**Lipt1 (Lipoyl amidotransferase LIPT1, mitochondrial) in Mus musculus**

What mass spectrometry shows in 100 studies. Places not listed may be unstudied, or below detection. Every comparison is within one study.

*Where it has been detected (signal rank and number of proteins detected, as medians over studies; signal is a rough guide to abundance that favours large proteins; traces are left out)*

  cardiomyocytes	rank 1600 of 5800 (2 studies, 1100 to 2000)
  adipose tissue	rank 1800 of 6500 (1 study)
  brown adipose tissue	rank 1600 of 4700 (8 studies, middle half 1300 to 1900)
  heart left ventricle	rank 2000 of 5000 (3 studies, 2000 to 2300)
  hepatocytes	rank 2500 of 6600 (3 studies, 1200 to 2500)
  N9 microglia	rank 2500 of 6300 (1 study)
  lung adenocarcinoma cells	rank 2700 of 5500 (1 study)
  ML-1 cells	rank 3100 of 7000 (1 study)
  diaphragm	rank 2900 of 6100 (1 study)
  left ventricle	rank 2700 of 4900 (3 studies, 2300 to 3000)
  subcutaneous adipose tissue	rank 3700 of 8700 (1 study)
  heart	rank 2800 of 4900 (10 studies, middle half 2500 to 3200)
  liver	rank 3200 of 5900 (38 studies, middle half 2800 to 3800)
  cortical astrocytes	rank 3400 of 6500 (1 study)
  visceral adipose tissue	rank 4000 of 8700 (1 study)
  right ventricle	rank 3000 of 5000 (2 studies, 2900 to 3200)
  mIMCD3 cells	rank 3200 of 5400 (1 study)
  colon epithelial cells	rank 3000 of 4700 (1 study)
  kidney tubules	rank 3700 of 6600 (1 study)
  NSC-34 cells	rank 3700 of 6300 (1 study)
  epididymal white adipose tissue	rank 3300 of 4800 (1 study)
  embryonic stem cells	rank 3500 of 5500 (2 studies, 2800 to 4300)
  immortalized bone marrow-derived macrophages	rank 3900 of 6300 (1 study)
  LLC cells	rank 3700 of 5500 (1 study)
  MIN6 cells	rank 4600 of 8300 (1 study)
  BMA3.1A7 cells	rank 3800 of 5500 (1 study)
  kidney	rank 4600 of 7700 (4 studies, 4200 to 5500)
  CD8 T cells	rank 4600 of 7400 (2 studies, 3800 to 5400)
  spermatogonia	rank 4600 of 7300 (1 study)
  small intestine	rank 4800 of 6900 (1 study)
  gonadal white adipocytes	rank 5100 of 7600 (1 study)
  IMG microglial cells	rank 5100 of 7700 (2 studies)
  round spermatids	rank 4900 of 7000 (1 study)
  B cells	rank 5200 of 7500 (1 study)
  brain	rank 6100 of 10000 (2 studies, 5900 to 6200)
  embryonic fibroblasts	rank 5900 of 8800 (3 studies, 5200 to 6100)
  thalamus	rank 6100 of 8800 (1 study)

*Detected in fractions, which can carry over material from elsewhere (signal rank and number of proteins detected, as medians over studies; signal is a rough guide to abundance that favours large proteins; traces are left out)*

  brown adipose tissue, mitochondria	rank 660 of 4300 (1 study)
  heart left ventricle, soluble fraction	rank 1600 of 5500 (1 study)

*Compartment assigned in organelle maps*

  mitochondrion	E14TG2a cells

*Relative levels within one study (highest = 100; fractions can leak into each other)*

  left ventricle 100, right ventricle 93, right atrium 38, left atrium 36
  liver 100, kidney 65, brain 49

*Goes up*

  activated vs naive, in primary B cells from mouse lymph nodes: 2.7× (n=3)
  LPS and IL-4 (24 h) vs naive, in CD19+ B cells sorted from lymph nodes of adult C57BL/6 mice: 2.4× (n=3)
  anti-IgM + IL-4 (40 h) vs naive, in B cells purified from lymph nodes of adult C57BL/6 mice: 1.5× (n=3)
  voluntary wheel running vs sedentary, female mice at ZT4, in biceps femoris muscle of young mice: 2× (n=3)
  CD3/CD28 activation for 48 h vs non-stimulated, empty vector, in primary CD4+ T cells from mice transduced with an empty vector: 1.5× (n=4)
  4 weeks vs 1 week of age, in kidney of C57BL/6J mice: 1.9× (n=10)
  4 weeks vs 1 week of age, in liver of C57BL/6J mice: 1.7× (n=10)
  cold (5 °C) vs thermoneutral (30 °C), 3 weeks, in subcutaneous white adipose tissue of male C57BL/6J mice: 4.3× (n=5)

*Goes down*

  MYCi361 vs untreated, both activated, in primary B cells from mouse lymph nodes: 1.8× (n=3)
  wild-type C. rodentium-attached cells (6 dpi) vs uninfected, in EpCAM+ colonic epithelial cells sorted from distal colon of C57BL/6 mice: 1.5× (n=3)
  epiblast-like cells (48 h differentiation) vs naive embryonic stem cells, both wild type, in epiblast-like cells differentiated for 48 h from mouse J1 embryonic stem cells vs naive mouse J1 embryonic stem cells cultured in 2i/LIF: 4.2× (n=3)
  Rbm20 R636Q knock-in vs wild type, in NP-40 soluble fraction of left ventricles of 14-17 week old mice: 1.4× (n=6)
  30% caloric restriction vs ad libitum feeding, both with vehicle, in kidney of adult male C57Bl6 mice: quantified only in ad libitum (n=5)
  sepsis-associated acute kidney injury vs sepsis without kidney injury, both 24 h after LPS, in kidney of adult male C57BL/6 mice: 1.7× (n=6)
  advanced NASH (fibrotic) vs normal, in liver of mice: 1.7× (n=8)
  Pkp2 conditional knockout vs control, in right ventricle of mice: 1.5× (n=5)

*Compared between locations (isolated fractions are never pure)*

  kidney vs liver, ZT4, in Mus musculus nuclear extract: 1.9× lower (n=3)
  kidney vs liver, ZT7, in Mus musculus nuclear extract: 2.5× lower (n=3)
  left atrium vs left ventricle, in heart tissue of mice: 2.6× lower (n=3)
  liver vs brain, in Mus musculus: 2× higher (n=2)
  lung vs liver, ZT10, in Mus musculus nuclear extract: quantified only in Liver ZT10 (n=3)
  right atrium vs right ventricle, in heart tissue of mice: 2.5× lower (n=3)